**Adipocyte ATGL deletion and neutral lipid species in mouse perigonadal white fat**

Adipose triglyceride lipase (ATGL, encoded by Pnpla2) catalyses the first step of lipolysis, releasing one fatty acid from triacylglycerol to form diacylglycerol. It was deleted specifically in adipocytes by tamoxifen-activated, adiponectin promoter-driven Cre in young adult chow-fed mice. Perigonadal white fat was then compared with that of Cre-negative littermates, measuring triacylglycerols and diacylglycerols in the neutral-lipid extract.

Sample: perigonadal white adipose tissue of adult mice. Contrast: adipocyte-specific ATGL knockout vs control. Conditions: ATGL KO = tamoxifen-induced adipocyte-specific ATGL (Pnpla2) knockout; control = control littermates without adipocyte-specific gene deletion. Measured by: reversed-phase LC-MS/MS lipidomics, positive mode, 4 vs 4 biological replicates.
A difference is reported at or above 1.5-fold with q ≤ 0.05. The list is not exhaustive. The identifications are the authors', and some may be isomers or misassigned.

Of 182 compounds tested, 3 were higher and 19 lower in “ATGL KO” than in “control”.

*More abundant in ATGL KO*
* TG 5:0_16:0_16:0 [1.7-fold, 4/4 agree, q=0.03]
* TG 14:0_15:0_16:0 [1.6-fold, 4/4 agree, q=0.01]
* TG 12:0_18:2_18:3 [1.5-fold, 4/4 agree, q=0.03]

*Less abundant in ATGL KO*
* TG 18:1_18:2_22:6 [4.6-fold, 4/4 agree, q=0.0007]
* TG 18:0_18:1_22:6 [4.2-fold, 4/4 agree, q=0.0006]
* TG 16:1_18:2_22:6 [3.8-fold, 4/4 agree, q=0.001]
* TG 16:0_18:1_22:6 [3.7-fold, 4/4 agree, q=0.0006]
* TG 18:2_18:2_22:6 [3.7-fold, 4/4 agree, q=0.0009]
* TG 16:1_18:1_22:6 [3.5-fold, 4/4 agree, q=0.0006]
* TG 16:0_16:1_22:6 [3.5-fold, 4/4 agree, q=0.0007]
* TG 4:0_16:0_22:6 [3.4-fold, 4/4 agree, q=0.0006]
* TG 16:0_18:3_22:6 [3-fold, 4/4 agree, q=0.001]
* TG 16:0_16:0_22:6 [3-fold, 4/4 agree, q=0.0007]
* TG 14:0_16:0_22:6 [2.9-fold, 4/4 agree, q=0.0006]
* TG 18:1_18:2_22:4 [2.7-fold, 4/4 agree, q=0.001]
* TG 4:0_18:1_20:4 [2.7-fold, 4/4 agree, q=0.0007]
* DG 16:0_22:6 [2.6-fold, 4/4 agree, q=0.0007]
* TG 4:0_18:2_20:4 [2.4-fold, 4/4 agree, q=0.0006]
* DG 18:0_20:4 [2.2-fold, 4/4 agree, q=0.01]
* DG 16:0_18:0 [2-fold, 4/4 agree, q=0.001]
* TG 18:1_18:2_20:4 [1.9-fold, 4/4 agree, q=0.004]
* TG 15:0_18:1_18:1 [1.7-fold, 4/4 agree, q=0.04]

The clearest decreases are in triacylglycerols carrying docosahexaenoate (22:6), which fall about 3- to 4.6-fold. Species with arachidonate (20:4) or adrenate (22:4) also fall, as do a few diacylglycerols, including DG 16:0_22:6 and DG 18:0_20:4. Three species pass the test for an increase, each rising by less than twofold.